Amuc_0052 Hyalurononglucosaminidase in Akkermansia muciniphila [B2ULA9]

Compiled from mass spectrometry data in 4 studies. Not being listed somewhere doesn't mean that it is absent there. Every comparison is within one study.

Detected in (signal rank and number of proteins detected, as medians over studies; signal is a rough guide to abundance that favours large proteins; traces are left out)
* cultured cells | rank 230 of 1100 (2 studies, 170 to 290)
* feces (Mus musculus with Bacteroides caecimuris with Akkermansia muciniphila) | rank 1600 of 3900 (1 study)

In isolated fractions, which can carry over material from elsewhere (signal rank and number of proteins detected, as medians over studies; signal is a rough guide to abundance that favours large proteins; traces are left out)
* cultured cells, extracellular vesicles | rank 280 of 1200 (1 study)

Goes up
* feces of gnotobiotic mice colonized with Bacteroides caecimuris; added Akkermansia muciniphila vs Bacteroides caecimuris alone, in control mice: quantified only in wild type, +Akkermansia (n=6)